Brassica oleracea A0A0D3D4C8, Enoyl-[acyl-carrier-protein] reductase (NADH)

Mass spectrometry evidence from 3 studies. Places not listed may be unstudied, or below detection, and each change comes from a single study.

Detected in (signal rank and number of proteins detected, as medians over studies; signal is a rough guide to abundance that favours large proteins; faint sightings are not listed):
- leaf [#100 of 5200 (1 study)]
- fermented cabbage (microbial community with Brassica oleracea) [#300 of 1000 (1 study)]

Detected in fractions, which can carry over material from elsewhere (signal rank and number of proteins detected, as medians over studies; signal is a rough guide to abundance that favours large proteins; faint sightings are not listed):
- apoplast, extracellular vesicles [#89 of 890 (1 study)]